Title: SERPINB1 Serpin family B member 1, Canis lupus [E2RKJ6]

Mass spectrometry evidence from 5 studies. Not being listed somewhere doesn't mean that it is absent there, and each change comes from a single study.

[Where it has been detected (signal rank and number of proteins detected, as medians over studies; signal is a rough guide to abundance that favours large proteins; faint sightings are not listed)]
mammary tumor	no. 360 of 2000 (1 study)
endothelial colony-forming cells	no. 1200 of 7200 (1 study)
MDCK cells (Canis lupus familiaris with Influenza A virus)	no. 550 of 1300 (1 study)
SI-6 cells (Canis lupus familiaris with Influenza A virus)	no. 620 of 1300 (1 study)
cerebrospinal fluid	no. 690 of 1000 (1 study)

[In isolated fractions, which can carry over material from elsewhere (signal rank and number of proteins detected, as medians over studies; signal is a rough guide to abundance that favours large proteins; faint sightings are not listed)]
distal colon, mucus	no. 120 of 3600 (1 study)
proximal colon, mucus	no. 120 of 3200 (1 study)
ileum, mucus	no. 120 of 3100 (1 study)
cecum, mucus	no. 120 of 2700 (1 study)
jejunum, mucus	no. 310 of 3500 (1 study)
duodenum, mucus	no. 380 of 3300 (1 study)